MED20 – Mediator of RNA polymerase II transcription subunit 20, Homo sapiens (entries 1 to 150 of 301)

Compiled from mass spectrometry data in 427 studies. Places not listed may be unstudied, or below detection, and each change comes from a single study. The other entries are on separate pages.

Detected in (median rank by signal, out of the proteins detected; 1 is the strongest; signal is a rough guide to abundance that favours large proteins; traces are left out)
A375R cells: rank 1100 of 5600 (1 study)
IMR-90 cells: rank 1600 of 7500 (1 study)
HEK293A cells: rank 1600 of 4400 (1 study)
OCI cells: rank 1300 of 2900 (1 study)
iPSC-derived dopaminergic neurons: rank 2400 of 8800 (1 study)
MV4-11 cells: rank 2200 of 7400 (3 studies, 2100 to 2600)
BEAS-2B cells: rank 1900 of 5100 (2 studies, 720 to 3000)
neural stem cells: rank 2400 of 8400 (2 studies, 2200 to 2600)
1321N1 cells: rank 2900 of 11000 (1 study)
double-positive cells: rank 2100 of 5800 (1 study)
trophectoderm-like cells: rank 2600 of 8600 (1 study)
pluripotent stem cells: rank 2100 of 5600 (1 study)
Jurkat cells: rank 2300 of 6500 (15 studies, middle half 1800 to 3400)
Flp-In 293 cells: rank 2500 of 7700 (1 study)
pancreatic stellate cells: rank 1900 of 4200 (1 study)
NALM-6 cells: rank 2700 of 8100 (1 study)
Flp-In T-REx 293 cells: rank 2700 of 8300 (1 study)
neurons: rank 2300 of 5800 (1 study)
neural progenitor cells: rank 2600 of 7300 (3 studies, 1900 to 3400)
MOLM-13 cells: rank 2500 of 6600 (2 studies, 1400 to 3700)
HLE-B3 cells: rank 2200 of 4600 (1 study)
OECM-1 cells: rank 2600 of 6700 (1 study)
myotubes: rank 2200 of 4800 (1 study)
MD55A3 cells: rank 2800 of 7700 (1 study)
KYSE-270 cells: rank 3000 of 8300 (1 study)
MDA-MB-231-LM2 cells: rank 2500 of 5600 (1 study)
SU.86.86 cells: rank 2900 of 7900 (1 study)
iPSC-derived midbrain progenitor cells: rank 2700 of 6700 (1 study)
colorectal tumor: rank 3300 of 10000 (1 study)
HL-60 cells: rank 2500 of 5400 (3 studies, 1300 to 3800)
Kasumi-1 cells: rank 2300 of 4300 (2 studies, 1700 to 2800)
T47D cells: rank 2600 of 5700 (4 studies, 1900 to 3100)
22Rv1 cells: rank 2500 of 5400 (4 studies, 2200 to 4200)
hematopoietic stem cells: rank 2000 of 3500 (1 study)
telencephalic organoids: rank 2700 of 5900 (1 study)
SUM159PT cells: rank 2600 of 5600 (3 studies, 2400 to 3100)
NCI-H660 cells: rank 3400 of 9500 (1 study)
SK-N-BE(2) cells: rank 2800 of 6600 (2 studies, 1900 to 3800)
SUP-T1 cells: rank 1800 of 2700 (2 studies, 1500 to 2100)
HT-1080 cells: rank 2900 of 6600 (2 studies, 2400 to 3400)
OPM-2 cells: rank 3200 of 8100 (1 study)
LP-1 cells: rank 3200 of 8100 (1 study)
Merkel cell carcinoma xenograft tumor (Homo sapiens with Mus musculus): rank 3700 of 11000 (1 study)
fibroblasts: rank 3100 of 7600 (1 study)
H460 cells: rank 2900 of 6500 (1 study)
AC16 cells: rank 2900 of 6500 (2 studies)
LX-2 cells: rank 3100 of 7300 (2 studies, 2900 to 3300)
BT-474 cells: rank 2900 of 6100 (3 studies, 2700 to 4500)
VL-17A cells: rank 2900 of 6100 (1 study)
SK-OV-3 cells: rank 2600 of 4800 (1 study)
BT-549 cells: rank 3200 of 7200 (2 studies, 2800 to 3600)
jejunal enteroids: rank 3100 of 6700 (1 study)
SW1463 cells: rank 3500 of 8600 (1 study)
EA.hy926 cells: rank 3300 of 7900 (2 studies, 2900 to 3800)
MCF-7 cells: rank 3200 of 7200 (13 studies, middle half 2700 to 4500)
prostate tumor orthograft (Homo sapiens with Mus musculus): rank 2000 of 3000 (1 study)
skin tumor: rank 3100 of 6500 (1 study)
teratoma: rank 2200 of 3400 (1 study)
QBI-293 cells: rank 3200 of 7000 (1 study)
U2OS cells: rank 3300 of 7500 (8 studies, middle half 2600 to 4200)
hepatic progenitor cells: rank 2300 of 3400 (1 study)
leukemic stem/progenitor cells: rank 3500 of 7800 (1 study)
imBMEP-A cells: rank 2300 of 3500 (1 study)
cortical organoids: rank 2800 of 4900 (1 study)
NCI-H292 cells: rank 3000 of 6000 (1 study)
mobilized peripheral blood CD34+ cells: rank 3600 of 8300 (1 study)
brain organoids (Homo sapiens with Oropouche virus): rank 2900 of 5200 (1 study)
HEK293T cells: rank 3200 of 6300 (28 studies, middle half 2900 to 3600)
MFM223 and MDA-MB-231 cells: rank 3300 of 6900 (1 study)
HUVEC-CS cells: rank 3100 of 5900 (1 study)
K562 cells: rank 3200 of 6200 (17 studies, middle half 2500 to 3300)
HT-29 cells: rank 3700 of 8300 (4 studies, 3300 to 4700)
Huh7 cells (Homo sapiens with SARS coronavirus): rank 3200 of 6500 (1 study)
lymphoma cell lines: rank 3800 of 9100 (1 study)
cervical squamous cell carcinoma cells: rank 3200 of 6300 (1 study)
MIA PaCa-2 cells: rank 3300 of 6500 (4 studies, 3000 to 3800)
pancreatic duct-like organoids: rank 2900 of 5000 (2 studies, 2500 to 3200)
SKOV3-IP1 cells: rank 3200 of 6300 (1 study)
U937 cells: rank 3300 of 6400 (3 studies, 3100 to 4000)
SNU-423 cells: rank 3300 of 6600 (1 study)
iPSC-derived cardiomyocytes: rank 3800 of 8500 (2 studies, 3600 to 4000)
LOUCY cells: rank 2500 of 3600 (1 study)
LPS141 cells: rank 3400 of 6600 (1 study)
HepG2 cells: rank 3800 of 8200 (9 studies, middle half 3200 to 4200)
MDA-MB-231 cells: rank 3200 of 5800 (14 studies, middle half 2200 to 3600)
MOLT-4 cells: rank 3100 of 5600 (2 studies, 3000 to 3300)
HCT116 cells: rank 3400 of 6700 (17 studies, middle half 3000 to 4000)
SH-SY5Y cells: rank 3800 of 8000 (10 studies, middle half 3600 to 4600)
melanoma cells: rank 3600 of 7400 (1 study)
naive pluripotent stem cells: rank 2800 of 4300 (1 study)
THP-1 cells: rank 3300 of 6100 (9 studies, middle half 2400 to 3600)
colon cancer cells: rank 3300 of 6100 (1 study)
Panc-1 cells: rank 3400 of 6600 (5 studies, 2600 to 3900)
induced pluripotent stem cells: rank 3800 of 7800 (11 studies, middle half 3200 to 4500)
T-ALL cells: rank 3700 of 7500 (1 study)
prostate cancer cells: rank 4200 of 9600 (1 study)
HAP1 cells: rank 3600 of 7100 (10 studies, middle half 2700 to 3800)
KM12SM cells: rank 3500 of 6700 (1 study)
T-REx-293 cells: rank 4100 of 8900 (1 study)
HUVEC: rank 4000 of 8500 (3 studies, 3000 to 5400)
MUTZ-3 cells: rank 2800 of 4200 (1 study)
iPSC-derived neurons: rank 3900 of 8100 (3 studies, 3600 to 5700)
skin organoid epidermis: rank 3600 of 7100 (1 study)
Ramos cells: rank 3200 of 5500 (4 studies, 2800 to 3700)
HBEC3-KT cells: rank 3000 of 4600 (1 study)
stem cell-derived cerebral organoids: rank 3200 of 5600 (1 study)
hESC-derived organoids: rank 3700 of 7200 (1 study)
LNCaP cells: rank 3800 of 7700 (2 studies, 3300 to 4400)
differentiated neural progenitor cells: rank 3400 of 5900 (1 study)
Huh7 cells: rank 3800 of 7500 (8 studies, middle half 3600 to 4300)
MM.1S cells: rank 3700 of 7000 (3 studies, 3000 to 4800)
HEK293 Flp-In cells: rank 4000 of 8400 (1 study)
A375 cells: rank 3500 of 6400 (8 studies, middle half 2600 to 3800)
BeWo b30 cells: rank 2800 of 4000 (1 study)
H441 cells: rank 3900 of 7700 (2 studies, 3800 to 3900)
bladder cancer cell lines: rank 3100 of 4900 (1 study)
hTERT RPE-1 cells: rank 4000 of 7800 (2 studies, 3400 to 4600)
A431 cells: rank 4000 of 7900 (3 studies, 2200 to 4600)
PC-3 cells: rank 3900 of 7600 (3 studies, 2200 to 5100)
lung adenocarcinoma cells: rank 3800 of 7100 (2 studies, 2400 to 5200)
iPSC-derived retinal pigment epithelium: rank 3900 of 7600 (1 study)
CD4+ T cells: rank 4000 of 7700 (2 studies, 3800 to 4200)
CD4+CCR6- T cells: rank 3200 of 5000 (1 study)
2-cell embryo: rank 3600 of 6100 (1 study)
SW480 cells: rank 3700 of 6700 (6 studies, 2800 to 5600)
induced neurons: rank 4000 of 7600 (3 studies, 3300 to 4900)
GP2d cells: rank 3800 of 6700 (1 study)
dermal fibroblasts: rank 3600 of 6200 (4 studies, 2900 to 5000)
keratinocytes: rank 3200 of 4900 (1 study)
NT2-D1 cells: rank 3300 of 5000 (1 study)
HMy2.C1R cells: rank 4100 of 7700 (1 study)
THP-1 macrophages: rank 3500 of 5500 (2 studies, 3400 to 3500)
DU145 cells: rank 3700 of 6200 (2 studies, 3300 to 4000)
mesenchymal stem cells: rank 4100 of 7500 (1 study)
SK-BR-3 cells: rank 3500 of 5600 (1 study)
HMC3 cells: rank 4200 of 8100 (2 studies, 4100 to 4300)
MCF10A cells: rank 4000 of 7300 (4 studies, 2800 to 5000)
medulloblastoma: rank 4100 of 7700 (2 studies, 4000 to 4300)
HEK293 cells: rank 4000 of 7100 (27 studies, middle half 3300 to 4400)
WM239A cells: rank 4000 of 7200 (1 study)
breast tumor: rank 3300 of 4900 (1 study)
medulloblastoma tumor: rank 4300 of 8300 (1 study)
AML cells: rank 3800 of 6300 (2 studies, 3400 to 4200)
SK-MEL-147 cells: rank 4300 of 8000 (1 study)
BT-20 cells: rank 3700 of 6000 (2 studies, 2600 to 4900)
NCI-H2030 cells: rank 3800 of 6200 (1 study)
A549 cells (Homo sapiens with Influenza A virus): rank 4000 of 7100 (2 studies, 3200 to 4900)
embryonic stem cells: rank 4300 of 8100 (4 studies, 2100 to 5300)
embryoid bodies: rank 4100 of 7200 (1 study)
HFFF-TERT fibroblasts (Homo sapiens with Human betaherpesvirus 5): rank 3800 of 6200 (1 study)